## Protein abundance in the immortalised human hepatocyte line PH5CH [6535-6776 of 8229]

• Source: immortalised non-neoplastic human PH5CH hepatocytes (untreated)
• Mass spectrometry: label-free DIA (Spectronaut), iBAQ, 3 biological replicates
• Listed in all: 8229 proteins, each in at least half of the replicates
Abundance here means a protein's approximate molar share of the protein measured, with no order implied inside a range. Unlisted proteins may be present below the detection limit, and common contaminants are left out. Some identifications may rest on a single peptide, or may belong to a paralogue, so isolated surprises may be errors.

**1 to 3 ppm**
gene_name,accession,name
ABHD5,Q8WTS1,1-acylglycerol-3-phosphate O-acyltransferase ABHD5
ABITRAM,Q9NX38,Protein Abitram
ADCY9,O60503,Adenylate cyclase type 9
AGO3,Q9H9G7,Protein argonaute-3
ALG3,Q92685,"Dol-P-Man:Man(5)GlcNAc(2)-PP-Dol alpha-1,3-mannosyltransferase"
ALKBH1,Q13686,Nucleic acid dioxygenase ALKBH1
ALKBH6,Q3KRA9,Probable RNA/DNA demethylase ALKBH6
ALS2,Q96Q42,Alsin
ARF1,P84077,ADP-ribosylation factor 1
ARHGAP19,Q14CB8,Rho GTPase-activating protein 19
ARHGAP23,Q9P227,Rho GTPase-activating protein 23
ARHGEF11,O15085,Rho guanine nucleotide exchange factor 11
ARID5B,Q14865,AT-rich interactive domain-containing protein 5B
ARMC5,Q96C12,Armadillo repeat-containing protein 5
ARSK,Q6UWY0,Arylsulfatase K
ARSL,P51690,Arylsulfatase L
ASB3,Q9Y575,Ankyrin repeat and SOCS box protein 3
ATG2B,Q96BY7,Autophagy-related protein 2 homolog B
ATM,Q13315,Serine-protein kinase ATM
ATP11C,Q8NB49,Phospholipid-transporting ATPase IG
ATXN1L,P0C7T5,Ataxin-1-like
B9D1,Q9UPM9,B9 domain-containing protein 1
BEND3,Q5T5X7,BEN domain-containing protein 3
BIRC2,Q13490,Baculoviral IAP repeat-containing protein 2
BIRC3,Q13489,Baculoviral IAP repeat-containing protein 3
BNIP3L,O60238,BCL2/adenovirus E1B 19 kDa protein-interacting protein 3-like
CACNB3,P54284,Voltage-dependent L-type calcium channel subunit beta-3
CAMK4,Q16566,Calcium/calmodulin-dependent protein kinase type IV
CBX4,O00257,E3 SUMO-protein ligase CBX4
CCDC186,Q7Z3E2,Coiled-coil domain-containing protein 186
CDK14,O94921,Cyclin-dependent kinase 14
CLASRP,Q8N2M8,CLK4-associating serine/arginine rich protein
CLCN3,P51790,H(+)/Cl(-) exchange transporter 3
CLK2,P49760,Dual specificity protein kinase CLK2
COL3A1,P02461,Collagen alpha-1(III) chain
CRIM1,Q9NZV1,Cysteine-rich motor neuron 1 protein
CROCC,Q5TZA2,Rootletin
CTNNA2,P26232,Catenin alpha-2
CUL7,Q14999,Cullin-7
CYLD,Q9NQC7,Ubiquitin carboxyl-terminal hydrolase CYLD
CYP1B1,Q16678,Cytochrome P450 1B1
DAPK1,P53355,Death-associated protein kinase 1
DCAF5,Q96JK2,DDB1- and CUL4-associated factor 5
DCP1B,Q8IZD4,mRNA-decapping enzyme 1B
DDX11L8,A8MPP1,Putative ATP-dependent DNA helicase DDX11-like protein 8
DDX3Y,O15523,ATP-dependent RNA helicase DDX3Y
DHRS13,Q6UX07,Dehydrogenase/reductase SDR family member 13
DHX40,Q8IX18,Probable ATP-dependent RNA helicase DHX40
DNAJC25,Q9H1X3,DnaJ homolog subfamily C member 25
DNAJC30,Q96LL9,"DnaJ homolog subfamily C member 30, mitochondrial"
DPF3,Q92784,Zinc finger protein DPF3
DROSHA,Q9NRR4,Ribonuclease 3
DTWD2,Q8NBA8,tRNA-uridine aminocarboxypropyltransferase 2
DYNC2LI1,Q8TCX1,Cytoplasmic dynein 2 light intermediate chain 1
EAPP,Q56P03,E2F-associated phosphoprotein
EIF1B,O60739,Eukaryotic translation initiation factor 1b
ELL2,O00472,RNA polymerase II elongation factor ELL2
EMSY,Q7Z589,BRCA2-interacting transcriptional repressor EMSY
ERO1B,Q86YB8,ERO1-like protein beta
ESPL1,Q14674,Separin
ESRRA,P11474,Steroid hormone receptor ERR1
EXO1,Q9UQ84,Exonuclease 1
F13A1,P00488,Coagulation factor XIII A chain
FAM117B,Q6P1L5,Protein FAM117B
FASTKD1,Q53R41,"FAST kinase domain-containing protein 1, mitochondrial"
FASTKD3,Q14CZ7,"FAST kinase domain-containing protein 3, mitochondrial"
FCSK,Q8N0W3,L-fucose kinase
FKRP,Q9H9S5,Ribitol 5-phosphate transferase FKRP
FMO5,P49326,Flavin-containing monooxygenase 5
FOXO3B,A0A2Z4LIS9,Forkhead box protein O3B
FRY,Q5TBA9,Protein furry homolog
GEN1,Q17RS7,Flap endonuclease GEN homolog 1
GMIP,Q9P107,GEM-interacting protein
GNG5,P63218,Guanine nucleotide-binding protein G(I)/G(S)/G(O) subunit gamma-5
GPAT3,Q53EU6,Glycerol-3-phosphate acyltransferase 3
GPC6,Q9Y625,Glypican-6
GPCPD1,Q9NPB8,Glycerophosphocholine phosphodiesterase GPCPD1
GPR39,O43194,G-protein coupled receptor 39
GRAMD1A,Q96CP6,Protein Aster-A
HDGFL3,Q9Y3E1,Hepatoma-derived growth factor-related protein 3
HELZ,P42694,Probable helicase with zinc finger domain
HGSNAT,Q68CP4,Heparan-alpha-glucosaminide N-acetyltransferase
HOOK2,Q96ED9,Protein Hook homolog 2
HSPG2,P98160,Basement membrane-specific heparan sulfate proteoglycan core protein
ING1,Q9UK53,Inhibitor of growth protein 1
INPP5A,Q14642,Inositol polyphosphate-5-phosphatase A
IPO13,O94829,Importin-13
IQGAP2,Q13576,Ras GTPase-activating-like protein IQGAP2
IRAK4,Q9NWZ3,Interleukin-1 receptor-associated kinase 4
ITGB3,P05106,Integrin beta-3
ITPKA,P23677,Inositol-trisphosphate 3-kinase A
JADE2,Q9NQC1,E3 ubiquitin-protein ligase Jade-2
JADE3,Q92613,Protein Jade-3
KANSL1,Q7Z3B3,KAT8 regulatory NSL complex subunit 1
KAT2A,Q92830,Histone acetyltransferase KAT2A
KAT6A,Q92794,Histone acetyltransferase KAT6A
KIAA0319L,Q8IZA0,Dyslexia-associated protein KIAA0319-like protein
KIAA1671,Q9BY89,Uncharacterized protein KIAA1671
KLHL11,Q9NVR0,Kelch-like protein 11
KLHL18,O94889,Kelch-like protein 18
KLHL9,Q9P2J3,Kelch-like protein 9
LATS1,O95835,Serine/threonine-protein kinase LATS1
LCK,P06239,Tyrosine-protein kinase Lck
LHPP,Q9H008,Phospholysine phosphohistidine inorganic pyrophosphate phosphatase
LIMCH1,Q9UPQ0,LIM and calponin homology domains-containing protein 1
LPIN2,Q92539,Phosphatidate phosphatase LPIN2
LPIN3,Q9BQK8,Phosphatidate phosphatase LPIN3
LRRC14,Q15048,Leucine-rich repeat-containing protein 14
MAML1,Q92585,Mastermind-like protein 1
MAPK12,P53778,Mitogen-activated protein kinase 12
MAPKAPK3,Q16644,MAP kinase-activated protein kinase 3
MAU2,Q9Y6X3,MAU2 chromatid cohesion factor homolog
MBIP,Q9NS73,MAP3K12-binding inhibitory protein 1
MBP,P02686,Myelin basic protein
MCUB,Q9NWR8,"Calcium uniporter regulatory subunit MCUb, mitochondrial"
MED26,O95402,Mediator of RNA polymerase II transcription subunit 26
MERTK,Q12866,Tyrosine-protein kinase Mer
MEX3A,A1L020,RNA-binding protein MEX3A
MGARP,Q8TDB4,Protein MGARP
MMP15,P51511,Matrix metalloproteinase-15
MT2A,P02795,Metallothionein-2
MTFMT,Q96DP5,"Methionyl-tRNA formyltransferase, mitochondrial"
MTIF3,Q9H2K0,"Translation initiation factor IF-3, mitochondrial"
MYCBP2,O75592,E3 ubiquitin-protein ligase MYCBP2
MZT1,Q08AG7,Mitotic-spindle organizing protein 1
MZT2A,Q6P582,Mitotic-spindle organizing protein 2A
N4BP1,O75113,NEDD4-binding protein 1
NARF,Q9UHQ1,Nuclear prelamin A recognition factor
NCOA4,Q13772,Nuclear receptor coactivator 4
NCOA6,Q14686,Nuclear receptor coactivator 6
NKIRAS1,Q9NYS0,NF-kappa-B inhibitor-interacting Ras-like protein 1
NPRL3,Q12980,GATOR1 complex protein NPRL3
NUDT8,Q8WV74,Mitochondrial coenzyme A diphosphatase NUDT8
OBI1,Q5W0B1,ORC ubiquitin ligase 1
OGFRL1,Q5TC84,Opioid growth factor receptor-like protein 1
PDK2,Q15119,"[Pyruvate dehydrogenase (acetyl-transferring)] kinase isozyme 2, mitochondrial"
PENK,P01210,Proenkephalin-A
PEX16,Q9Y5Y5,Peroxisomal membrane protein PEX16
PHAF1,Q9BSU1,Phagosome assembly factor 1
PLA2G4A,P47712,Cytosolic phospholipase A2
PLCB1,Q9NQ66,"1-phosphatidylinositol 4,5-bisphosphate phosphodiesterase beta-1"
PLD2,O14939,Phospholipase D2
PLEKHA7,Q6IQ23,Pleckstrin homology domain-containing family A member 7
PMS2P11,Q13670,Putative postmeiotic segregation increased 2-like protein 11
POM121,Q96HA1,Nuclear envelope pore membrane protein POM 121
PPDPF,Q9H3Y8,Pancreatic progenitor cell differentiation and proliferation factor
PPP1R16A,Q96I34,Protein phosphatase 1 regulatory subunit 16A
PRELID1,Q9Y255,"PRELI domain-containing protein 1, mitochondrial"
PRELID3B,Q9Y3B1,PRELI domain containing protein 3B
PRKCZ,Q05513,Protein kinase C zeta type
PRKY,O43930,Putative serine/threonine-protein kinase PRKY
PRR14,Q9BWN1,Proline-rich protein 14
PTPRG,P23470,Receptor-type tyrosine-protein phosphatase gamma
PTS,Q03393,6-pyruvoyl tetrahydrobiopterin synthase
PXK,Q7Z7A4,PX domain-containing protein kinase-like protein
Q8IZM0,Q8IZM0,Putative CNGA1-overlapping antisense gene protein
RAPGEF6,Q8TEU7,Rap guanine nucleotide exchange factor 6
RECQL5,O94762,ATP-dependent DNA helicase Q5
RFX5,P48382,DNA-binding protein RFX5
RHOBTB3,O94955,Rho-related BTB domain-containing protein 3
RHOD,O00212,Rho-related GTP-binding protein RhoD
RHOF,Q9HBH0,Rho-related GTP-binding protein RhoF
RINT1,Q6NUQ1,RAD50-interacting protein 1
RNF115,Q9Y4L5,E3 ubiquitin-protein ligase RNF115
RNF14,Q9UBS8,E3 ubiquitin-protein ligase RNF14
RNF170,Q96K19,E3 ubiquitin-protein ligase RNF170
RNF185,Q96GF1,E3 ubiquitin-protein ligase RNF185
RPAP2,Q8IXW5,Putative RNA polymerase II subunit B1 CTD phosphatase RPAP2
RSAD1,Q9HA92,"Radical S-adenosyl methionine domain-containing protein 1, mitochondrial"
SCYL3,Q8IZE3,Protein-associating with the carboxyl-terminal domain of ezrin
SDHC,Q99643,"Succinate dehydrogenase cytochrome b560 subunit, mitochondrial"
SELENON,Q9NZV5,Selenoprotein N
SESTD1,Q86VW0,SEC14 domain and spectrin repeat-containing protein 1
SETD2,Q9BYW2,Histone-lysine N-methyltransferase SETD2
SETDB1,Q15047,Histone-lysine N-methyltransferase SETDB1
SGMS1,Q86VZ5,Phosphatidylcholine:ceramide cholinephosphotransferase 1
SH2B1,Q9NRF2,SH2B adapter protein 1
SH3BP5L,Q7L8J4,SH3 domain-binding protein 5-like
SHANK2,Q9UPX8,SH3 and multiple ankyrin repeat domains protein 2
SIK3,Q9Y2K2,Serine/threonine-protein kinase SIK3
SIRT6,Q8N6T7,NAD-dependent protein deacylase sirtuin-6
SLC16A7,O60669,Monocarboxylate transporter 2
SLC1A3,P43003,Excitatory amino acid transporter 1
SLC25A17,O43808,Peroxisomal membrane protein PMP34
SLC35F2,Q8IXU6,Solute carrier family 35 member F2
SLC37A4,O43826,Glucose-6-phosphate exchanger SLC37A4
SLC38A10,Q9HBR0,Solute carrier family 38 member 10
SLC41A3,Q96GZ6,Solute carrier family 41 member 3
SLIT1,O75093,Slit homolog 1 protein
SLX4,Q8IY92,Structure-specific endonuclease subunit SLX4
SLX4IP,Q5VYV7,Protein SLX4IP
SNAPC1,Q16533,snRNA-activating protein complex subunit 1
SNTA1,Q13424,Alpha-1-syntrophin
SP4,Q02446,Transcription factor Sp4
SPINT2,O43291,Kunitz-type protease inhibitor 2
STAT5B,P51692,Signal transducer and activator of transcription 5B
STS,P08842,Steryl-sulfatase
STX1A,Q16623,Syntaxin-1A
SUGCT,Q9HAC7,Succinyl-CoA:glutarate CoA-transferase
TARBP1,Q13395,tRNA (guanosine(18)-2'-O)-methyltransferase TARBP1
TATDN3,Q17R31,Deoxyribonuclease TATDN3
TCF19,Q9Y242,Transcription factor 19
TCF7L2,Q9NQB0,Transcription factor 7-like 2
TCTN3,Q6NUS6,Tectonic-3
TDRD7,Q8NHU6,Tudor domain-containing protein 7
TGFBR1,P36897,TGF-beta receptor type-1
THNSL1,Q8IYQ7,Threonine synthase-like 1
TIMP2,P16035,Metalloproteinase inhibitor 2
TMED3,Q9Y3Q3,Transmembrane emp24 domain-containing protein 3
TMEM131,Q92545,Transmembrane protein 131
TMEM40,Q8WWA1,Transmembrane protein 40
TMEM63B,Q5T3F8,Mechanosensitive cation channel TMEM63B
TMPPE,Q6ZT21,Transmembrane protein with metallophosphoesterase domain
TMT1A,Q9H8H3,Thiol S-methyltransferase TMT1A
TNRC6A,Q8NDV7,Trinucleotide repeat-containing gene 6A protein
TOP1MT,Q969P6,"DNA topoisomerase I, mitochondrial"
TRAF7,Q6Q0C0,E3 ubiquitin-protein ligase TRAF7
TRAPPC6A,O75865,Trafficking protein particle complex subunit 6A
TRIT1,Q9H3H1,tRNA dimethylallyltransferase
TSPYL2,Q9H2G4,Testis-specific Y-encoded-like protein 2
TTF1,Q15361,Transcription termination factor 1
TUBGCP6,Q96RT7,Gamma-tubulin complex component 6
TYSND1,Q2T9J0,Peroxisomal leader peptide-processing protease
UBE2E2,Q96LR5,Ubiquitin-conjugating enzyme E2 E2
UBXN2A,P68543,UBX domain-containing protein 2A
UIMC1,Q96RL1,BRCA1-A complex subunit RAP80
USP54,Q70EL1,Ubiquitin carboxyl-terminal hydrolase 54
VEZT,Q9HBM0,Vezatin
WDR41,Q9HAD4,WD repeat-containing protein 41
WNT5B,Q9H1J7,Protein Wnt-5b
WRN,Q14191,Bifunctional 3'-5' exonuclease/ATP-dependent helicase WRN
ZBTB21,Q9ULJ3,Zinc finger and BTB domain-containing protein 21
ZCCHC9,Q8N567,Zinc finger CCHC domain-containing protein 9
ZDHHC6,Q9H6R6,Palmitoyltransferase ZDHHC6
ZFC3H1,O60293,Zinc finger C3H1 domain-containing protein
ZFYVE27,Q5T4F4,Protrudin
ZHX1,Q9UKY1,Zinc fingers and homeoboxes protein 1
ZKSCAN1,P17029,Zinc finger protein with KRAB and SCAN domains 1
ZNF451,Q9Y4E5,E3 SUMO-protein ligase ZNF451
ZNF592,Q92610,Zinc finger protein 592
ZSWIM8,A7E2V4,Zinc finger SWIM domain-containing protein 8
ZZEF1,O43149,Zinc finger ZZ-type and EF-hand domain-containing protein 1